== Candida albicans BPL1 – Biotin--[acetyl-CoA-carboxylase] ligase [A0A1D8PUA1] ==

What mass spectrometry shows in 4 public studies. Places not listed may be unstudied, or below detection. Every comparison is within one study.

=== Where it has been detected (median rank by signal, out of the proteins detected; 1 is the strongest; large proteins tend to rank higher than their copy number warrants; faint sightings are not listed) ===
- cultured cells: #1500 of 3600 (3 studies, 1000 to 1900)
- bone marrow-derived macrophages (Mus musculus with Candida albicans): #4400 of 9300 (1 study)

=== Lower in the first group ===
- Candida albicans SC5314 cells | Spider medium vs YNB minimal medium | 1.9-fold (n=4)